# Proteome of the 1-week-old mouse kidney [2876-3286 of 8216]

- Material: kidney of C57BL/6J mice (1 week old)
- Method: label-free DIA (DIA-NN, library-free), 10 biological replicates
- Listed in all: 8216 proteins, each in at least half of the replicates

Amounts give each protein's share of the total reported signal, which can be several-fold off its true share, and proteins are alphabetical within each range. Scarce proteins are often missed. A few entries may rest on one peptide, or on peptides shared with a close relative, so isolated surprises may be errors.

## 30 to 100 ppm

- Aars2
- Aarsd1
- Abcb7
- Ado
- Ago2
- Akap8
- Aldh18a1
- Alg5
- Alpl
- Ampd3
- Apoc1
- Araf
- Arfgef1
- Arhgap17
- Arid1a
- Arl2
- Armc10
- Atp2b4
- Atrx
- Bace2
- Baiap2
- Bcl2l13
- Bnip1
- Bola1
- Bpgm
- Brd4
- Bud31
- Ca15
- Carm1
- Cars1
- Cast
- Cbfb
- Cbr3
- Ccdc43
- Ccdc90b
- Cdk2ap1
- Ciapin1
- Ckap5
- Clcn4
- Clip2
- Clmn
- Cmpk2
- Col5a1
- Commd6
- Coro1a
- Cox20
- Cpd
- Csnk2a2
- Cstf3
- Ctbs
- Ctsf
- Ddx56
- Diaph1
- Dis3
- Dmd
- Dsp
- Dusp23
- Dusp3
- Eefsec
- Eif2b5
- Eif4g3
- Elp2
- Emc4
- Enoph1
- Epb41l5
- Erlin1
- Exoc8
- Fadd
- Faf1
- Fcsk
- Flot1
- Flt3
- Fmnl3
- Fmr1
- Frem2
- Frg1
- Gbe1
- Gja3
- Gnpnat1
- Golga2
- Gtf2a1
- Gucy1b1
- Gys1
- H2-L
- Hacl1
- Hccs
- Hdgfl3
- Hdhd3
- Hmbs
- Hook3
- Igfbp2
- Irgm1
- Kif2a
- Lancl1
- Lars2
- Ldhd
- Llgl2
- Lmcd1
- Lrrc40
- Mansc4
- Map1s
- Map2k3
- Map2k6
- Map4k4
- Mapkapk2
- Mavs
- Mbd3
- Mcee
- Me3
- Mecp2
- Mfn1
- Mindy1
- Mrpl13
- Mrpl18
- Mrpl19
- Mrpl23
- Mrpl24
- Mrpl28
- Mrpl4
- Mrpl41
- Mrpl45
- Mrpl53
- Mrps15
- Mrps24
- Mrps7
- Mrto4
- Myo7a
- Myo7b
- Ncoa5
- Nln
- Nop16
- Npff
- Npm3
- Nqo1
- Nt5c2
- Nub1
- Nudt14
- Nup160
- Nup214
- Nup37
- Nup62
- Nxt1
- Opa3
- Osbpl8
- Osbpl9
- Oxa1l
- Pard6b
- Parn
- Pcyt2
- Pdk1
- Pdlim2
- Pds5a
- Pex14
- Pfkfb2
- Pgap1
- Pkn2
- Pml
- Pnpt1
- Polr2a
- Polr2c
- Ppp2r5a
- Prkag1
- Prkci
- Prpf4
- Ptp4a1
- Ptpn23
- Ptprk
- Ptrh2
- Ptrhd1
- Pum1
- Rab8b
- Rala
- Rars2
- Rdh11
- Rhob
- Rigi
- Ryr2
- S100a16
- Scarb2
- Scn2a
- Scn7a
- Sdr39u1
- Sec24a
- Seh1l
- Selenof
- Septin4
- Serf2
- Serhl
- Setd3
- Sh3bgrl2
- Sh3glb1
- Sigirr
- Slc12a2
- Slc12a7
- Slc22a6
- Slc25a45
- Slc34a2
- Slc44a1
- Slc5a10
- Slc7a7
- Slc7a9
- Smarca2
- Smdt1
- Sms
- Sod3
- Sptlc2
- Srp14
- Srpk1
- Ssr3
- Stat1
- Stat3
- Stx4
- Synj2bp
- Tbl1x
- Tcof1
- Thoc1
- Tmem126a
- Tmem167a
- Tmem214
- Tmlhe
- Tnpo2
- Tnpo3
- Tprkb
- Tsc22d4
- Ube2r2
- Uck1
- Ufl1
- Usp3
- Vps36
- Vps4a
- Vrk1
- Wdr18
- Zc3h15

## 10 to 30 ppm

- Acbd3
- Actr10
- Agl
- Agpat1
- Ahctf1
- Akr1b8
- Aldoart1
- Ampd2
- Angptl2
- Ank2
- Ankrd17
- Ano6
- Arfgap3
- Arhgap24
- Armc1
- Bbs1
- Camk1
- Camk2g
- Casp8
- Cdh5
- Cdk1
- Cfap20
- Clu
- Cnot3
- Cnot6l
- Cnot7
- Cog7
- Commd3
- Comtd1
- Crym
- Cyth1
- Dctn4
- Dguok
- Dhodh
- Dnajc2
- Dnajc7
- Dpf2
- Dpm3
- Eln
- Epb41l3
- Esyt2
- Exosc9
- Fam3c
- Fam98a
- Fdps
- Fip1l1
- Fndc3b
- Fstl1
- Fto
- Fuca2
- Gabpa
- Gbf1
- Gipc1
- Gnl1
- Gstm4
- Hddc2
- Hexim1
- Hs1bp3
- Hspa4l
- Ibtk
- Ifitm2
- Ighg3
- Ilvbl
- Impdh1
- Isg15
- Jagn1
- Kctd12b
- Klk1
- L2hgdh
- Limd1
- Lrrfip1
- Lztfl1
- Maip1
- Map1lc3b
- Mapk8ip2
- Mapt
- Mia2
- Mrpl3
- Mrpl39
- Mrpl44
- Mrpl46
- Mrpl49
- Mrps17
- Mrps26
- Msh2
- Msh6
- Msrb3
- Mtor
- Naa25
- Nadk2
- Naglu
- Nectin2
- Nfib
- Nfyc
- Nhp2
- Nipbl
- Nisch
- Nradd
- Nt5c3a
- Nup107
- Nup133
- Nup153
- Nup188
- Nup50
- Nup54
- Osbpl11
- Paox
- Pawr
- Pbx1
- Pdcl3
- Pgam5
- Pggt1b
- Phldb2
- Pigk
- Plcd1
- Plekha5
- Plekhf2
- Plpp1
- Plscr3
- Pnkp
- Poldip3
- Polr2i
- Popdc3
- Ppp4r3a
- Prc1
- Prpf38b
- Prune1
- Q6PIU9 – Uncharacterized protein FLJ45252 homolog
- Rab3ip
- Rabgap1
- Rae1
- Rap2c
- Rasip1
- Rdh9
- Rnf2
- Rnmt
- Rufy3
- Sar1a
- Sco1
- Scrib
- Scyl2
- Sdc4
- Sec63
- Serpina6
- Sh3glb2
- Sirt2
- Slc25a51
- Slc27a4
- Slc33a1
- Slc35b2
- Slc43a2
- Slc44a4
- Smap2
- Smim20
- Snx7
- Sort1
- Spag7
- Stx6
- Syvn1
- Tacstd2
- Tanc1
- Tle3
- Tmbim6
- Tmod2
- Tollip
- Tp53bp1
- Trappc2l
- Trmt5
- Ube2e3
- Ube2v1
- Ubxn7
- Usp47
- Vps16
- Vps28
- Vps45
- Yme1l1
- Zbtb8os
- Zwint